**V-type proton ATPase subunit B, kidney isoform (ATP6V1B1) in Homo sapiens**

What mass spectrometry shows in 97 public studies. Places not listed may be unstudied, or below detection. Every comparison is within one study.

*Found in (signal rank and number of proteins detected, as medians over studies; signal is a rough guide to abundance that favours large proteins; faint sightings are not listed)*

• kidney tubules  rank 320 of 5000 (1 study)
• parietal cortex  rank 310 of 3700 (1 study)
• aortic smooth muscle cells  rank 400 of 5300 (1 study)
• occipital cortex  rank 470 of 3800 (1 study)
• temporal lobe  rank 470 of 3800 (1 study)
• retina  rank 420 of 2100 (1 study)
• endometrium  rank 620 of 4000 (1 study)
• medulla oblongata  rank 540 of 2900 (1 study)
• medulloblastoma  rank 940 of 7200 (1 study)
• kidney  rank 700 of 2700 (10 studies, middle half 440 to 760)
• sweat  rank 480 of 920 (2 studies, 440 to 530)
• MDA-MB-468 cells  rank 1200 of 5400 (4 studies, 800 to 1600)
• tonsil  rank 780 of 2200 (1 study)
• kidney tubulointerstitium  rank 1400 of 6800 (1 study)
• kidney cortex  rank 1200 of 4600 (2 studies, 1100 to 1300)
• trophectoderm-like cells  rank 1700 of 8600 (1 study)
• frontal cortex  rank 1200 of 3900 (2 studies, 230 to 2200)
• differentiated neurons  rank 1100 of 3200 (1 study)
• urinary bladder  rank 1300 of 4600 (1 study)
• placenta  rank 1000 of 2500 (1 study)
• neuroepithelial stem cells  rank 1200 of 3200 (1 study)
• sperm  rank 1600 of 5600 (2 studies, 1200 to 1900)
• HT-29 cells  rank 2000 of 9100 (3 studies, 1500 to 3500)
• 786-O cells  rank 860 of 1600 (1 study)
• BT-474 cells  rank 1900 of 8000 (2 studies, 730 to 3100)
• urine  rank 1100 of 2100 (2 studies, 890 to 1300)
• Caki-1 cells  rank 1100 of 2200 (1 study)
• cortical plate  rank 1200 of 2600 (1 study)
• thyroid  rank 1100 of 1900 (1 study)
• AGS cells  rank 1900 of 5200 (2 studies, 1700 to 2000)
• tear fluid  rank 1400 of 3100 (2 studies, 1000 to 1900)
• hCMEC/D3 cells  rank 1500 of 3200 (1 study)
• fibroblasts (Homo sapiens with human cytomegalovirus)  rank 2200 of 6600 (1 study)
• semen  rank 1200 of 1800 (1 study)
• lymph node  rank 1200 of 2000 (1 study)
• heart  rank 1200 of 2000 (1 study)
• adrenal gland  rank 1700 of 3600 (1 study)
• HMC3 cells  rank 2800 of 8200 (1 study)
• Hs 578T cells  rank 2400 of 5500 (1 study)
• MCF7 and T47D cells  rank 2700 of 7400 (1 study)
• prostate  rank 1700 of 2500 (1 study)
• skeletal muscle fibers  rank 2000 of 3200 (1 study)
• midbrain organoids  rank 2800 of 6300 (1 study)
• Huh7 cells  rank 3500 of 9800 (3 studies, 1700 to 5900)
• ovarian tumor  rank 3300 of 8100 (2 studies, 2500 to 4000)
• MCF10A cells  rank 3100 of 7200 (5 studies, 1900 to 3400)
• iPSC-derived midbrain progenitor cells  rank 3100 of 6700 (1 study)
• ovarian carcinoma  rank 2600 of 4400 (1 study)
• HaCaT cells  rank 3300 of 7100 (4 studies, 2000 to 5100)
• SK-BR-3 cells  rank 3000 of 5700 (2 studies, 2900 to 3100)
• skin  rank 3100 of 5200 (1 study)
• SW1463 cells  rank 4200 of 8600 (1 study)
• lung  rank 3500 of 5600 (2 studies, 1000 to 6000)
• placenta barrier model  rank 3900 of 7000 (1 study)
• choroid plexus organoids  rank 3700 of 6300 (1 study)
• HaCaT cells (Homo sapiens with Human alphaherpesvirus 1)  rank 3800 of 5800 (1 study)
• iPSC-derived cardiomyocytes  rank 5300 of 11000 (1 study)
• HFFF-TERT fibroblasts (Homo sapiens with human cytomegalovirus)  rank 3900 of 5800 (1 study)
• 1321N1 cells  rank 6500 of 11000 (1 study)
• NCI-H660 cells  rank 6400 of 9500 (1 study)
• HCT116 cells  rank 7200 of 11000 (1 study)

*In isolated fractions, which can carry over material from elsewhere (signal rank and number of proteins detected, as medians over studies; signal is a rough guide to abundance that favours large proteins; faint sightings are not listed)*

• HEK293T cells, lysosomes  rank 240 of 2600 (1 study)
• urine, extracellular vesicles  rank 200 of 1600 (6 studies, 64 to 750)
• middle frontal gyrus, membranes  rank 260 of 1700 (1 study)
• retina, extracellular vesicles  rank 270 of 1300 (1 study)
• MCF10A cells, extracellular vesicles  rank 450 of 2100 (1 study)
• K562 cells, lysosomes  rank 1100 of 3700 (1 study)

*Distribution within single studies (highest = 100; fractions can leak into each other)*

• skin cancer cell lines 100, prostate cancer cell lines 95, biliary tract cancer cell lines 76, autonomic ganglia cancer cell lines 73, down to esophagus cancer cell lines 53
• SK-BR-3 cells 100, HCC70 cells 37, MCF7 cells 29, HCC1937 cells 25, down to HCC1187 cells 16
• MDA-MB-468 cells 100, SUM185PE cells 46, HCC1937 cells 38, MDA-MB-453 cells 34, down to HCC2157 cells 30
• Huh7 cells 100, HLE cells 80, HepG2 cells 75, PH5CH hepatocytes 74, down to HuH-1 cells 26
• Huh7 cells 100, PH5CH-LTm cells 98, PH5CM-LTb1 cells 95, HLE cells 80, down to HuH-1 cells 26

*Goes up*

• term vs second trimester gestation [extracellular vesicles isolated from human amniotic fluid]: 4.7× (n=6)
• 60 days of differentiation vs undifferentiated stem cells [human neocortex-derived neuroepithelial stem cell cultures]: 1.8× (n=3)
• 90 days of differentiation vs undifferentiated stem cells [human neocortex-derived neuroepithelial stem cell cultures]: 2.5× (n=3)
• embryoid body differentiation vs undifferentiated stem cells [embryoid bodies differentiated from human H9 embryonic stem cells vs human H9 embryonic stem cells]: 2.1× (n=3)
• embryoid body differentiation vs undifferentiated stem cells [embryoid bodies differentiated from human HS980 embryonic stem cells vs human HS980 embryonic stem cells]: 2.8× (n=3)
• day 2 vs day 0 of neuronal differentiation [H9 human embryonic stem cells differentiating into induced neurons by NGN2 induction]: 1.3× (n=2)
• day 4 vs day 0 of neuronal differentiation [H9 human embryonic stem cells differentiating into induced neurons by NGN2 induction]: 1.5× (n=2)
• day 6 vs day 0 of neuronal differentiation [H9 human embryonic stem cells differentiating into induced neurons by NGN2 induction]: 1.6× (n=2)
• day 8 vs day 0 of neuronal differentiation [H9 human embryonic stem cells differentiating into induced neurons by NGN2 induction]: 1.8× (n=2); this study has 2 more such comparisons
• 9 days of differentiation vs undifferentiated iPSCs [human iPSC-derived NGN2-induced glial-free excitatory neurons (igNeurons) differentiated from iPSCs]: 3.2× (n=3)
• day 40 neurons vs undifferentiated iPSCs [human iPSC-derived NGN2-induced glial-free excitatory neurons (igNeurons) differentiated from iPSCs]: 6.1× (n=3)
• day 17 of differentiation vs day 0 [human induced pluripotent stem cells differentiated into keratinocytes in culture]: quantified only in Day 17 (n=5)
• MYLIP knockdown vs non-targeting control [lysosomes isolated by Lyso-IP from human K562 CRISPRi cells (total lysosomal extract)]: 2× (n=3)
• chromophobe renal cell carcinoma tumour vs adjacent healthy kidney tissue [adjacent non-tumour kidney tissue from patients with chromophobe renal cell carcinoma]: 2× (n=10)
• 10 nM R1881 vs ethanol vehicle [human LNCaP cells grown in charcoal-stripped serum medium]: 1.8× (n=3)
• late-stage vs early-stage model [bioprinted 3D vascularized placenta barrier tissue models made from primary human trophoblasts and stroma cells]: 3.7× (n=3)
• hypospermatogenesis vs obstructive azoospermia with normal spermatogenesis [formalin-fixed paraffin-embedded testis biopsies from men with azoospermia]: 1.6× (n=9)
• Sertoli cell only syndrome vs obstructive azoospermia with normal spermatogenesis [formalin-fixed paraffin-embedded testis biopsies from men with azoospermia]: 2.7× (n=9)
• 2% DMSO vs N2B27 medium without DMSO [human naive pluripotent stem cells differentiated in 2D culture toward trophectoderm]: 3.7×

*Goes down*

• 25 µM mitragynine (24 h) vs DMSO vehicle [human HT-29 colorectal adenocarcinoma cells]: quantified only in vehicle control (n=5)
• passage 0 vs day 17 of differentiation [human induced pluripotent stem cells differentiated into keratinocytes in culture]: quantified only in Day 17 (n=5)
• ATP6V1E1 knockdown vs non-targeting control [lysosomes isolated by Lyso-IP from human K562 CRISPRi cells (total lysosomal extract)]: 4.4× (n=3)
• long-term estrogen-deprived (LTED) vs parental, both serum-starved and unstimulated [human MCF7 breast cancer cells]: quantified only in parental 0 min (n=3)
• tamoxifen-resistant (TAMR) vs parental, both serum-starved and unstimulated [human MCF7 breast cancer cells]: quantified only in parental 0 min (n=3)
• long-term estrogen-deprived (LTED) cells in their own estrogen-free medium vs parental cells in normal medium [human MCF7 breast cancer cells]: quantified only in parental (n=3)
• tamoxifen-resistant (TAMR) cells with 4-hydroxytamoxifen vs parental cells in normal medium [human MCF7 breast cancer cells]: quantified only in parental (n=3)
• lapatinib plus human serum vs lapatinib alone [human SK-BR-3 breast cancer cells]: 1.9× (n=2)

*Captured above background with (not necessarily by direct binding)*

• 3D spheres enriched for cancer stem cells vs adherent 2D culture [primary high-grade serous ovarian cancer cells derived from patient ascites and cultured ex vivo]: 2.2× (n=10)

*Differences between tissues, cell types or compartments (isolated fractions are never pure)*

• cortical plate vs ventricular zone [microdissected layers of human developing neocortex]: 2.9× higher (n=4, technical repeats)
• HT-29 cells vs iPSCs [Homo sapiens]: 11× higher (n=3)